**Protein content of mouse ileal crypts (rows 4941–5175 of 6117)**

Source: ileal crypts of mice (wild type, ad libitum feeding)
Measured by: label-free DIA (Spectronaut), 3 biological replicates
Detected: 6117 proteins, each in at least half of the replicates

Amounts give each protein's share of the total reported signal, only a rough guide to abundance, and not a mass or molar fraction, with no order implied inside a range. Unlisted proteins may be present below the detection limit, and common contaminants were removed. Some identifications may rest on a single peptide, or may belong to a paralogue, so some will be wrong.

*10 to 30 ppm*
Abcd4 Lysosomal cobalamin transporter ABCD4
Abhd2 Monoacylglycerol lipase ABHD2
Abhd5 1-acylglycerol-3-phosphate O-acyltransferase ABHD5
Abraxas2 BRISC complex subunit Abraxas 2
Adam9 Disintegrin and metalloproteinase domain-containing protein 9
Agpat5 1-acyl-sn-glycerol-3-phosphate acyltransferase epsilon
Agt Angiotensinogen
Ak6 Adenylate kinase isoenzyme 6
Alas1 5-aminolevulinate synthase, non-specific, mitochondrial
Alg1 Chitobiosyldiphosphodolichol beta-mannosyltransferase
Alkbh3 Alpha-ketoglutarate-dependent dioxygenase alkB homolog 3
Ankrd44 Serine/threonine-protein phosphatase 6 regulatory ankyrin repeat subunit B
Arhgap26 Rho GTPase-activating protein 26
Arhgef18 Rho guanine nucleotide exchange factor 18
Arsa Arylsulfatase A
Arv1 Protein ARV1
Ascc1 Activating signal cointegrator 1 complex subunit 1
Atad2 ATPase family AAA domain-containing protein 2
B3galt6 Beta-1,3-galactosyltransferase 6
Bpgm Bisphosphoglycerate mutase
Brk1 Protein BRICK1
Bst1 ADP-ribosyl cyclase/cyclic ADP-ribose hydrolase 2
Camk2g Calcium/calmodulin-dependent protein kinase type II subunit gamma
Capn5 Calpain-5
Carnmt1 Carnosine N-methyltransferase
Cbr3 Carbonyl reductase [NADPH] 3
Ccdc43 Coiled-coil domain-containing protein 43
Cdc42ep4 Cdc42 effector protein 4
Cep55 Centrosomal protein of 55 kDa
Chchd5 Coiled-coil-helix-coiled-coil-helix domain-containing protein 5
Chlsn Cholesin
Ckap5 Cytoskeleton-associated protein 5
Cks2 Cyclin-dependent kinases regulatory subunit 2
Cmpk2 UMP-CMP kinase 2, mitochondrial
Cops9 COP9 signalosome complex subunit 9
Cpne2 Copine-2
Csrp1 Cysteine and glycine-rich protein 1
Csrp2 Cysteine and glycine-rich protein 2
Custos Protein CUSTOS
Cutc Copper homeostasis protein cutC homolog
Cxxc1 CXXC-type zinc finger protein 1
D8Ertd738e Leydig cell tumor 10 kDa protein homolog
Dapk2 Death-associated protein kinase 2
Dcn Decorin
Ddx28 Probable ATP-dependent RNA helicase DDX28
Dhrs13 Dehydrogenase/reductase SDR family member 13
Dmac2 Distal membrane-arm assembly complex protein 2
Dmd Dystrophin
Dnajc17 DnaJ homolog subfamily C member 17
Dnajc22 DnaJ homolog subfamily C member 22
Dnajc30 DnaJ homolog subfamily C member 30, mitochondrial
Dnph1 5-hydroxymethyl-dUMP N-hydrolase
Ece1 Endothelin-converting enzyme 1
Efemp2 EGF-containing fibulin-like extracellular matrix protein 2
Eif1a Eukaryotic translation initiation factor 1A
Ep400 E1A-binding protein p400
Epsti1 Epithelial-stromal interaction protein 1
Erbb3 Receptor tyrosine-protein kinase erbB-3
Exoc5 Exocyst complex component 5
Ezh2 Histone-lysine N-methyltransferase EZH2
Fabp4 Fatty acid-binding protein, adipocyte
Fbxo28 F-box only protein 28
Fitm2 Acyl-coenzyme A diphosphatase FITM2
Fn1 Fibronectin
Fut4 Alpha-(1,3)-fucosyltransferase 4
Fyb1 FYN-binding protein 1
Fyco1 FYVE and coiled-coil domain-containing protein 1
Gatb Glutamyl-tRNA(Gln) amidotransferase subunit B, mitochondrial
Glmn Glomulin
Gramd1b Protein Aster-B
Gtf2e2 General transcription factor IIE subunit 2
H2ac15 Histone H2A type 1-K
H2aj Histone H2A.J
Hmbox1 Homeobox-containing protein 1
Hmgcr 3-hydroxy-3-methylglutaryl-coenzyme A reductase
Hnf1a Hepatocyte nuclear factor 1-alpha
Hook2 Protein Hook homolog 2
Hpx Hemopexin
Ifit1 Antiviral innate immune response effector IFIT1
Ikbkb Inhibitor of nuclear factor kappa-B kinase subunit beta
Ikbke Inhibitor of nuclear factor kappa-B kinase subunit epsilon
Inpp1 Inositol polyphosphate 1-phosphatase
Ints6 Integrator complex subunit 6
Irak4 Interleukin-1 receptor-associated kinase 4
Irf2bp1 Interferon regulatory factor 2-binding protein 1
Irf2bpl Probable E3 ubiquitin-protein ligase IRF2BPL
Isg15 Ubiquitin-like protein ISG15
Isy1 Pre-mRNA-splicing factor ISY1 homolog
Itgae Integrin alpha-E
Itpr2 Inositol 1,4,5-trisphosphate-gated calcium channel ITPR2
Itprid2 Protein ITPRID2
Kcnq1 Potassium voltage-gated channel subfamily KQT member 1
Kng1 Kininogen-1
Knop1 Lysine-rich nucleolar protein 1
Lgals8 Galectin-8
Lipa Lysosomal acid lipase/cholesteryl ester hydrolase
Lipt1 Lipoyl amidotransferase LIPT1, mitochondrial
Lzic Protein LZIC
Lzts3 Leucine zipper putative tumor suppressor 3
Mafk Transcription factor MafK
Map3k4 Mitogen-activated protein kinase kinase kinase 4
Mapkapk3 MAP kinase-activated protein kinase 3
Mcl1 Induced myeloid leukemia cell differentiation protein Mcl-1 homolog
Mea1 Male-enhanced antigen 1
Med22 Mediator of RNA polymerase II transcription subunit 22
Men1 Menin
Mkln1 Muskelin
Mlh1 DNA mismatch repair protein Mlh1
Mlkl Mixed lineage kinase domain-like protein
Mme Neprilysin
Mob3b MOB kinase activator 3B
Mrm1 rRNA methyltransferase 1, mitochondrial
Mst1r Macrophage-stimulating protein receptor
Mtg1 Mitochondrial ribosome-associated GTPase 1
Mtmr2 Phosphatidylinositol-3,5-bisphosphate 3-phosphatase MTMR2
Myzap Myocardial zonula adherens protein
Nbn Nibrin
Nbr1 Next to BRCA1 gene 1 protein
Ncapd3 Condensin-2 complex subunit D3
Ncor1 Nuclear receptor corepressor 1
Nek3 Serine/threonine-protein kinase Nek3
Nfia Nuclear factor 1 A-type
Nfkb2 Nuclear factor NF-kappa-B p100 subunit
Nipbl Nipped-B-like protein
Nkiras2 NF-kappa-B inhibitor-interacting Ras-like protein 2
Noc3l Nucleolar complex protein 3 homolog
Nostrin Nostrin
Nr2c1 Nuclear receptor subfamily 2 group C member 1
Nr2c2 Nuclear receptor subfamily 2 group C member 2
Nr2c2ap Nuclear receptor 2C2-associated protein
Nsd1 Histone-lysine N-methyltransferase, H3 lysine-36 specific
Nts Neurotensin/neuromedin N
Nudt16l1 Tudor-interacting repair regulator protein
Nudt8 Mitochondrial coenzyme A diphosphatase NUDT8
Nxt1 NTF2-related export protein 1
Orai1 Calcium release-activated calcium channel protein 1
Ormdl3 ORM1-like protein 3
Otud4 OTU domain-containing protein 4
P01638 Ig kappa chain V-V region L6
P01664 Ig kappa chain V-III region CBPC 101
Paip2 Polyadenylate-binding protein-interacting protein 2
Papola Poly(A) polymerase alpha
Pard3 Partitioning defective 3 homolog
Parn Poly(A)-specific ribonuclease PARN
Pde4d 3',5'-cyclic-AMP phosphodiesterase 4D
Pdss1 All trans-polyprenyl-diphosphate synthase PDSS1
Pelo Protein pelota homolog
Pet100 Protein PET100 homolog, mitochondrial
Pgap4 GPI-N-acetylgalactosamine transferase PGAP4
Phf10 PHD finger protein 10
Pipox Peroxisomal sarcosine oxidase
Polr3f DNA-directed RNA polymerase III subunit RPC6
Ppfibp2 Liprin-beta-2
Ppp4r1 Serine/threonine-protein phosphatase 4 regulatory subunit 1
Prkag2 5'-AMP-activated protein kinase subunit gamma-2
Psme3ip1 PSME3-interacting protein
Ptbp2 Polypyrimidine tract-binding protein 2
Ptk2 Focal adhesion kinase 1
Q80X32 UPF0461 protein C5orf24 homolog
Rab22a Ras-related protein Rab-22A
Racgap1 Rac GTPase-activating protein 1
Rad18 E3 ubiquitin-protein ligase RAD18
Ranbp9 Ran-binding protein 9
Rap1gap2 Rap1 GTPase-activating protein 2
Rbpj Recombining binding protein suppressor of hairless
Rexo4 RNA exonuclease 4
Rfx1 MHC class II regulatory factor RFX1
Rhpn2 Rhophilin-2
Riox2 Ribosomal oxygenase 2
Rlim E3 ubiquitin-protein ligase RLIM
Rnf114 E3 ubiquitin-protein ligase RNF114
Rnf121 E3 ubiquitin ligase Rnf121
Rnft1 E3 ubiquitin-protein ligase RNFT1
Rngtt mRNA-capping enzyme
Rragc Ras-related GTP-binding protein C
Rtkn Rhotekin
Saal1 Protein SAAL1
Sap30bp SAP30-binding protein
Saraf Store-operated calcium entry-associated regulatory factor
Saysd1 SAYSvFN domain-containing protein 1
Scoc Short coiled-coil protein
Senp1 Sentrin-specific protease 1
Sestd1 SEC14 domain and spectrin repeat-containing protein 1
Sfrp1 Secreted frizzled-related protein 1
Shroom3 Protein Shroom3
Sik3 Serine/threonine-protein kinase SIK3
Slain2 SLAIN motif-containing protein 2
Slc16a10 Monocarboxylate transporter 10
Slc38a2 Sodium-coupled neutral amino acid symporter 2
Smarcad1 SWI/SNF-related matrix-associated actin-dependent regulator of chromatin subfamily A containing DEAD/H box 1
Smc5 Structural maintenance of chromosomes protein 5
Smg7 Nonsense-mediated mRNA decay factor SMG7
Smoc2 SPARC-related modular calcium-binding protein 2
Sra1 Steroid receptor RNA activator 1
Stat6 Signal transducer and transcription activator 6
Steep1 STING ER exit protein
Stxbp5 Syntaxin-binding protein 5
Synj1 Synaptojanin-1
Taf6 Transcription initiation factor TFIID subunit 6
Tbc1d17 TBC1 domain family member 17
Tbc1d23 TBC1 domain family member 23
Tbc1d4 TBC1 domain family member 4
Tep1 Telomerase protein component 1
Tex30 Testis-expressed protein 30
Thbs1 Thrombospondin-1
Them4 Acyl-coenzyme A thioesterase THEM4
Tmem109 Voltage-gated monoatomic cation channel TMEM109
Tmem167a Protein kish-A
Tmem87b Transmembrane protein 87B
Tmtc3 Protein O-mannosyl-transferase TMTC3
Tnfaip8 Tumor necrosis factor alpha-induced protein 8
Tp53rkb EKC/KEOPS complex subunit Tp53rkb
Trim56 E3 ubiquitin-protein ligase TRIM56
Trmu Mitochondrial tRNA-specific 2-thiouridylase 1
Trrap Transformation/transcription domain-associated protein
Tspan14 Tetraspanin-14
Tut1 Speckle targeted PIP5K1A-regulated poly(A) polymerase
Ube2s Ubiquitin-conjugating enzyme E2 S
Ubxn6 UBX domain-containing protein 6
Usf2 Upstream stimulatory factor 2
Usp3 Ubiquitin carboxyl-terminal hydrolase 3
Vps33a Vacuolar protein sorting-associated protein 33A
Vti1a Vesicle transport through interaction with t-SNAREs homolog 1A
Washc5 WASH complex subunit 5
Xpo6 Exportin-6
Xpot Exportin-T
Ythdc2 3'-5' RNA helicase YTHDC2
Zbtb7b Zinc finger and BTB domain-containing protein 7B
Zcchc10 Zinc finger CCHC domain-containing protein 10
Zdhhc5 Palmitoyltransferase ZDHHC5
Zfyve1 Zinc finger FYVE domain-containing protein 1
Znf22 Zinc finger protein 22
Znf740 Zinc finger protein 740
Zng1 Zinc-regulated GTPase metalloprotein activator 1
Znrd2 Protein ZNRD2